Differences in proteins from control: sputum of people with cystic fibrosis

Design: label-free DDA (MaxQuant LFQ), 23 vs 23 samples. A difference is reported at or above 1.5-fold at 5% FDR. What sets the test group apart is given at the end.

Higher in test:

| gene | protein name | fold change | consistent replicates | q |
| --- | --- | --- | --- | --- |
| SCGB1A1 | Uteroglobin | 15x | 16/17 | 0.0008 |
| SFTPB | Pulmonary surfactant-associated protein B | 13x | 15/19 | 0.008 |
| SFTPA2/SFTPA1 | Pulmonary surfactant-associated protein A2 | 11x | 8/10 | 0.03 |
| NAPSA | Napsin-A | 9x | 4/4 | 0.03 |
| RARRES1 | Retinoic acid receptor responder protein 1 | 5x | 15/20 | 0.01 |
| CLU | Clusterin | 4.2x | 17/22 | 0.03 |
| PRG3 | Proteoglycan 3 | 4.1x | 18/21 | 0.007 |
| SERPINF1 | Pigment epithelium-derived factor | 4x | 21/23 | 0.007 |
| CDHR3 | Cadherin-related family member 3 | 4x | 10/11 | 0.01 |
| KRT16 | Keratin, type I cytoskeletal 16 | 3.9x | 17/23 | 0.03 |
| LIPA | Lysosomal acid lipase/cholesteryl ester hydrolase | 3.8x | 5/5 | 0.04 |
| LMNA | Prelamin-A/C | 3.7x | 16/22 | 0.04 |
| RSPH9 | Radial spoke head protein 9 homolog | 3.3x | 8/10 | 0.04 |
| RPL5 | Large ribosomal subunit protein uL18 | 3.3x | 14/15 | 0.008 |
| PRG2 | Bone marrow proteoglycan | 3.2x | 18/23 | 0.01 |
| KRT17 | Keratin, type I cytoskeletal 17 | 3.1x | 18/23 | 0.03 |
| KLK1 | Kallikrein-1 | 3x | 17/21 | 0.04 |
| ALOX15 | Polyunsaturated fatty acid lipoxygenase ALOX15 | 2.9x | 22/23 | 0.007 |
| CST3 | Cystatin-C | 2.8x | 19/23 | 0.02 |
| NIBAN2 | Protein Niban 2 | 2.7x | 19/23 | 0.03 |
| KRT19 | Keratin, type I cytoskeletal 19 | 2.6x | 18/23 | 0.05 |
| MYO1B | Unconventional myosin-Ib | 2.6x | 20/23 | 0.009 |
| HLA-DPA1 | HLA class II histocompatibility antigen, DP alpha 1 chain | 2.6x | 12/13 | 0.02 |
| FABP5 | Fatty acid-binding protein 5 | 2.6x | 18/23 | 0.04 |
| FAM107B | Protein FAM107B | 2.5x | 10/13 | 0.03 |
| SERPINB2 | Plasminogen activator inhibitor 2 | 2.5x | 18/23 | 0.05 |
| IFT56 | Intraflagellar transport protein 56 | 2.5x | 7/8 | 0.03 |
| CAPS | Calcyphosin | 2.4x | 19/23 | 0.01 |
| ANXA2/ANXA2P2 | Annexin A2 | 2.4x | 20/23 | 0.01 |
| CD55 | Complement decay-accelerating factor | 2.4x | 19/22 | 0.008 |
| MUC4 | Mucin-4 | 2.4x | 19/23 | 0.007 |
| CFH | Complement factor H | 2.4x | 19/23 | 0.01 |
| CDHR4 | Cadherin-related family member 4 | 2.3x | 12/13 | 0.01 |
| SLC34A2 | Sodium-dependent phosphate transport protein 2B | 2.3x | 17/23 | 0.02 |
| CST1 | Cystatin-SN | 2.2x | 18/23 | 0.03 |
| BCAP31 | B-cell receptor-associated protein 31 | 2.2x | 17/21 | 0.02 |
| CFB | Complement factor B | 2.2x | 18/23 | 0.01 |
| KRT7 | Keratin, type II cytoskeletal 7 | 2.2x | 17/21 | 0.02 |
| CASP14 | Caspase-14 | 2.1x | 7/7 | 0.05 |
| CAPN2 | Calpain-2 catalytic subunit | 2.1x | 17/22 | 0.02 |
| EFEMP1 | EGF-containing fibulin-like extracellular matrix protein 1 | 2.1x | 9/10 | 0.03 |
| TMOD3 | Tropomodulin-3 | 2.1x | 18/22 | 0.009 |
| SERPINB3 | Serpin B3 | 2.1x | 19/23 | 0.01 |
| GSTA2/GSTA1/GSTA3 | Glutathione S-transferase A2 | 2x | 17/22 | 0.01 |
| PRDX1 | Peroxiredoxin-1 | 2x | 19/23 | 0.02 |
| BAIAP2L1 | BAR/IMD domain-containing adapter protein 2-like 1 | 2x | 9/9 | 0.05 |
| KRT8 | Keratin, type II cytoskeletal 8 | 2x | 21/23 | 0.008 |
| TNC | Tenascin | 2x | 13/18 | 0.05 |
| AK1 | Adenylate kinase isoenzyme 1 | 1.9x | 15/18 | 0.01 |
| BAIAP2 | BAR/IMD domain-containing adapter protein 2 | 1.9x | 19/23 | 0.007 |
| TF | Serotransferrin | 1.9x | 18/23 | 0.05 |
| RPS3 | Small ribosomal subunit protein uS3 | 1.8x | 17/23 | 0.05 |
| RUVBL2 | RuvB-like 2 | 1.8x | 18/23 | 0.03 |
| CROCC | Rootletin | 1.8x | 17/21 | 0.01 |
| MUC16 | Mucin-16 | 1.8x | 19/23 | 0.01 |
| SAMHD1 | Deoxynucleoside triphosphate triphosphohydrolase SAMHD1 | 1.8x | 18/23 | 0.04 |
| ALDH3A1 | Aldehyde dehydrogenase, dimeric NADP-preferring | 1.8x | 18/23 | 0.03 |
| TPPP3 | Tubulin polymerization-promoting protein family member 3 | 1.8x | 18/23 | 0.01 |
| PROM1 | Prominin-1 | 1.8x | 18/23 | 0.01 |
| RPS13 | Small ribosomal subunit protein uS15 | 1.7x | 20/23 | 0.03 |
| TAGLN2 | Transgelin-2 | 1.7x | 18/23 | 0.02 |
| NHERF1 | Na(+)/H(+) exchange regulatory cofactor NHE-RF1 | 1.7x | 17/23 | 0.01 |
| SRSF2/SRSF8 | Serine/arginine-rich splicing factor 2 | 1.7x | 9/9 | 0.03 |
| MYL12A/MYL12B/MYL9 | Myosin regulatory light chain 12A | 1.7x | 21/23 | 0.003 |
| SH3BGRL3 | SH3 domain-binding glutamic acid-rich-like protein 3 | 1.7x | 17/22 | 0.03 |
| AGR2 | Anterior gradient protein 2 homolog | 1.7x | 18/23 | 0.03 |
| MGLL | Monoglyceride lipase | 1.6x | 17/22 | 0.04 |
| WFDC2 | WAP four-disulfide core domain protein 2 | 1.6x | 17/23 | 0.03 |
| CYFIP1 | Cytoplasmic FMR1-interacting protein 1 | 1.6x | 18/23 | 0.02 |
| EZR | Ezrin | 1.6x | 20/23 | 0.007 |
| MUC5AC | Mucin-5AC | 1.6x | 20/23 | 0.02 |
| S100A11 | Protein S100-A11 | 1.6x | 21/23 | 0.009 |
| TGM2 | Protein-glutamine gamma-glutamyltransferase 2 | 1.6x | 17/20 | 0.02 |
| PSMD3 | 26S proteasome non-ATPase regulatory subunit 3 | 1.6x | 17/21 | 0.03 |
| CCT2 | T-complex protein 1 subunit beta | 1.5x | 17/23 | 0.05 |
| ALDH1A1 | Aldehyde dehydrogenase 1A1 | 1.5x | 20/23 | 0.01 |
| ANP32A | Acidic leucine-rich nuclear phosphoprotein 32 family member A | 1.5x | 16/22 | 0.05 |
| CAPG | Macrophage-capping protein | 1.5x | 22/23 | 0.009 |

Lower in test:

| gene name | protein name | fold change | consistent replicates | q |
| --- | --- | --- | --- | --- |
| CRP | C-reactive protein | 7.2x | 10/11 | 0.008 |
| CST7 | Cystatin-F | 3.8x | 8/10 | 0.05 |
| PTK2B | Protein-tyrosine kinase 2-beta | 2.8x | 18/22 | 0.01 |
| LNPEP | Leucyl-cystinyl aminopeptidase | 2.6x | 18/22 | 0.01 |
| FES | Tyrosine-protein kinase Fes/Fps | 2.5x | 18/22 | 0.01 |
| NLRC4 | NLR family CARD domain-containing protein 4 | 2.5x | 20/23 | 0.01 |
| IFITM3/IFITM1 | Interferon-induced transmembrane protein 3 | 2.2x | 19/22 | 0.007 |
| FTH1 | Ferritin heavy chain | 2.2x | 21/23 | 0.008 |
| APCS | Serum amyloid P-component | 2.2x | 18/22 | 0.02 |
| NBEAL2 | Neurobeachin-like protein 2 | 2.2x | 18/23 | 0.02 |
| UNC13D | Protein unc-13 homolog D | 2.1x | 20/23 | 0.01 |
| CD177 | CD177 antigen | 2.1x | 14/19 | 0.02 |
| PLSCR1 | Phospholipid scramblase 1 | 2.1x | 18/22 | 0.01 |
| MCEMP1 | Mast cell-expressed membrane protein 1 | 2.1x | 21/23 | 0.01 |
| PIK3AP1 | Phosphoinositide 3-kinase adapter protein 1 | 2x | 16/19 | 0.01 |
| MYD88 | Myeloid differentiation primary response protein MyD88 | 2x | 12/15 | 0.01 |
| CAD | Multifunctional protein CAD | 2x | 17/22 | 0.02 |
| RAB27A | Ras-related protein Rab-27A | 2x | 20/23 | 0.01 |
| SERPINA3 | Alpha-1-antichymotrypsin | 2x | 19/23 | 0.01 |
| SULT1A1/SULT1A2 | Sulfotransferase 1A1 | 2x | 18/23 | 0.04 |
| RETN | Resistin | 2x | 21/23 | 0.008 |
| ARHGAP45 | Rho GTPase-activating protein 45 | 1.9x | 18/21 | 0.01 |
| PREX1 | Phosphatidylinositol 3,4,5-trisphosphate-dependent Rac exchanger 1 protein | 1.9x | 19/22 | 0.01 |
| EXOC6 | Exocyst complex component 6 | 1.9x | 9/9 | 0.04 |
| KCNAB2 | Voltage-gated potassium channel subunit beta-2 | 1.9x | 19/23 | 0.04 |
| AGTRAP | Type-1 angiotensin II receptor-associated protein | 1.9x | 18/22 | 0.03 |
| SLC44A1 | Choline transporter-like protein 1 | 1.8x | 17/21 | 0.02 |
| ARHGEF2 | Rho guanine nucleotide exchange factor 2 | 1.8x | 17/21 | 0.03 |
| FGR | Tyrosine-protein kinase Fgr | 1.8x | 18/23 | 0.02 |
| AZU1 | Azurocidin | 1.8x | 17/23 | 0.03 |
| MPO | Myeloperoxidase | 1.8x | 18/23 | 0.02 |
| EIF2AK2 | Interferon-induced, double-stranded RNA-activated protein kinase | 1.8x | 13/15 | 0.03 |
| H6PD | GDH/6PGL endoplasmic bifunctional protein | 1.8x | 20/23 | 0.02 |
| HCK | Tyrosine-protein kinase HCK | 1.8x | 19/22 | 0.01 |
| ARHGEF6 | Rho guanine nucleotide exchange factor 6 | 1.8x | 17/19 | 0.02 |
| SNX18 | Sorting nexin-18 | 1.8x | 12/12 | 0.03 |
| ARAP1 | Arf-GAP with Rho-GAP domain, ANK repeat and PH domain-containing protein 1 | 1.8x | 19/23 | 0.03 |
| CORO7 | Coronin-7 | 1.8x | 17/21 | 0.02 |
| RASAL3 | RAS protein activator like-3 | 1.8x | 18/22 | 0.02 |
| STAT5B | Signal transducer and activator of transcription 5B | 1.8x | 19/23 | 0.02 |
| AGPS | Alkyldihydroxyacetonephosphate synthase, peroxisomal | 1.8x | 16/21 | 0.02 |
| SYK | Tyrosine-protein kinase SYK | 1.8x | 19/23 | 0.04 |
| STBD1 | Starch-binding domain-containing protein 1 | 1.7x | 15/18 | 0.04 |
| BRAF | Serine/threonine-protein kinase B-raf | 1.7x | 19/21 | 0.01 |
| SCP2 | Sterol carrier protein 2 | 1.7x | 19/23 | 0.007 |
| CASP1 | Caspase-1 | 1.7x | 17/23 | 0.01 |
| CEACAM8 | Cell adhesion molecule CEACAM8 | 1.7x | 19/23 | 0.04 |
| SNX27 | Sorting nexin-27 | 1.7x | 16/21 | 0.03 |
| PLEKHO2 | Pleckstrin homology domain-containing family O member 2 | 1.7x | 16/22 | 0.05 |
| S100A12 | Protein S100-A12 | 1.7x | 19/23 | 0.02 |
| MTMR3 | Phosphatidylinositol-3,5-bisphosphate 3-phosphatase MTMR3 | 1.7x | 13/17 | 0.04 |
| MGAM | Maltase-glucoamylase | 1.7x | 18/23 | 0.04 |
| PSAT1 | Phosphoserine aminotransferase | 1.7x | 15/18 | 0.04 |
| THEMIS2 | Protein THEMIS2 | 1.7x | 18/22 | 0.02 |
| SEC22B | Vesicle-trafficking protein SEC22b | 1.7x | 16/20 | 0.01 |
| ACAP1 | Arf-GAP with coiled-coil, ANK repeat and PH domain-containing protein 1 | 1.7x | 14/18 | 0.03 |
| RHEB | GTP-binding protein Rheb | 1.7x | 17/22 | 0.03 |
| GMIP | GEM-interacting protein | 1.6x | 17/21 | 0.02 |
| LYN | Tyrosine-protein kinase Lyn | 1.6x | 18/23 | 0.04 |
| NCF4 | Neutrophil cytosol factor 4 | 1.6x | 18/23 | 0.03 |
| DENND3 | DENN domain-containing protein 3 | 1.6x | 14/15 | 0.01 |
| DOK3 | Docking protein 3 | 1.6x | 17/22 | 0.04 |
| RAB32 | Ras-related protein Rab-32 | 1.6x | 19/21 | 0.02 |
| STOM | Stomatin | 1.6x | 18/23 | 0.01 |
| PDK3 | [Pyruvate dehydrogenase (acetyl-transferring)] kinase isozyme 3, mitochondrial | 1.6x | 15/21 | 0.04 |
| MMP10 | Stromelysin-2 | 1.6x | 15/19 | 0.04 |
| SNX3 | Sorting nexin-3 | 1.6x | 17/22 | 0.05 |
| SERPINB1 | Leukocyte elastase inhibitor | 1.6x | 18/23 | 0.02 |
| SDCBP | Syntenin-1 | 1.6x | 17/23 | 0.03 |
| GRK2 | Beta-adrenergic receptor kinase 1 | 1.6x | 19/22 | 0.04 |
| RGS14 | Regulator of G-protein signaling 14 | 1.6x | 17/23 | 0.03 |
| MAP2K3 | Dual specificity mitogen-activated protein kinase kinase 3 | 1.6x | 18/22 | 0.04 |
| PRSS57 | Serine protease 57 | 1.6x | 18/22 | 0.03 |
| FERMT3 | Fermitin family homolog 3 | 1.6x | 20/23 | 0.01 |
| ARHGAP9 | Rho GTPase-activating protein 9 | 1.6x | 17/22 | 0.01 |
| TSPO | Translocator protein | 1.6x | 16/22 | 0.03 |
| STK4 | Serine/threonine-protein kinase 4 | 1.6x | 17/23 | 0.05 |
| ARHGAP4 | Rho GTPase-activating protein 4 | 1.6x | 18/23 | 0.04 |
| PSMB9 | Proteasome subunit beta type-9 | 1.6x | 17/23 | 0.03 |
| ME2 | NAD-dependent malic enzyme, mitochondrial | 1.6x | 17/23 | 0.05 |
| ABHD5 | 1-acylglycerol-3-phosphate O-acyltransferase ABHD5 | 1.6x | 14/18 | 0.03 |
| TOR1AIP1 | Torsin-1A-interacting protein 1 | 1.5x | 18/23 | 0.05 |
| ELANE | Neutrophil elastase | 1.5x | 18/23 | 0.03 |
| APBB1IP | Amyloid beta A4 precursor protein-binding family B member 1-interacting protein | 1.5x | 19/23 | 0.02 |
| GNS | N-acetylglucosamine-6-sulfatase | 1.5x | 20/23 | 0.01 |
| CPNE2 | Copine-2 | 1.5x | 17/23 | 0.04 |
| ANKRD44 | Serine/threonine-protein phosphatase 6 regulatory ankyrin repeat subunit B | 1.5x | 17/19 | 0.04 |
| FLOT2 | Flotillin-2 | 1.5x | 19/23 | 0.05 |
| APAF1 | Apoptotic protease-activating factor 1 | 1.5x | 17/22 | 0.04 |
| FLOT1 | Flotillin-1 | 1.5x | 17/23 | 0.04 |
| ANP32E | Acidic leucine-rich nuclear phosphoprotein 32 family member E | 1.5x | 12/14 | 0.05 |
| APEH | Acylamino-acid-releasing enzyme | 1.5x | 20/23 | 0.01 |
| VNN2 | Pantetheine hydrolase VNN2 | 1.5x | 21/23 | 0.04 |

The two groups: ELX/TEZ/IVA treatment vs baseline before treatment. This compares sputum from people with cystic fibrosis before and during treatment with elexacaftor/tezacaftor/ivacaftor, sampled from the same patients at both time points. The combination partly restores the function of the CFTR chloride channel, which thins airway mucus and lessens infection and inflammation. Surfactant protein B was of particular interest as a possible marker of lung permeability.

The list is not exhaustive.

The strongest increases are in proteins of the distal lung: uteroglobin (SCGB1A1), made by club cells, and surfactant proteins B and A together with napsin A, made by alveolar type II cells. Decreases include C-reactive protein and neutrophil and myeloid signalling proteins such as CD177, cystatin F, FES, FGR, LYN and MYD88, which fits reduced inflammation. Treated patients often produce less sputum, and lower neutrophil content can change a sample's make-up, so some shifts may reflect changes in sample composition rather than changes within cells.